== Adam12 (Disintegrin and metalloproteinase domain-containing protein 12) in Mus musculus ==

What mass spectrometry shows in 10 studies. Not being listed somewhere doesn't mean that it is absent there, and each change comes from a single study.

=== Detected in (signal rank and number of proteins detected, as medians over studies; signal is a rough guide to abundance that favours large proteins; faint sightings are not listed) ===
• blood plasma | #460 of 2400 (1 study)
• amniotic fluid | #360 of 530 (1 study)
• cerebrospinal fluid | #1200 of 1900 (1 study)
• femur | #3400 of 6200 (1 study)
• pelvis | #3500 of 6100 (1 study)
• spinal cord neural stem cells | #3500 of 5400 (1 study)
• forearm bone | #4000 of 6400 (1 study)
• spinal cord stem cell cultures | #4500 of 7700 (1 study)

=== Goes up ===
• 14-week-old vs 4-week-old females, in sciatic nerve of C57BL/6J mice: 2.8× (n=3)
• proximal tubule megalin deletion vs Cre-negative control, before cardiac arrest and CPR, in 24 h urine collections from adult LRP2(fl/fl);apoE-Cre mice: 9× (n=2)

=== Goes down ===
• 200 nM halofuginone (5 h) vs untreated, in eIF2α S/S cells, in mouse embryonic fibroblasts with wild-type eIF2α (S/S): 1.4× (n=2)

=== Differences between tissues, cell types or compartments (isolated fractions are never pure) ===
• cranial vs spinal motor neurons, both untreated at 0 h, in Mus musculus: 2.4× higher (n=2)

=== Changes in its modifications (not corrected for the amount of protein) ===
• S835 phosphorylation (Q61824): HBSS starvation (1 h) vs fed DMEM, in ULK1-re-expressing cells, in ULK1/ULK2 double knockout mouse embryonic fibroblasts: 5.2× lower (n=5)
• S848 phosphorylation (Q61824): HBSS starvation (1 h) vs fed DMEM, in ULK1-re-expressing cells, in ULK1/ULK2 double knockout mouse embryonic fibroblasts: 3.4× lower (n=5)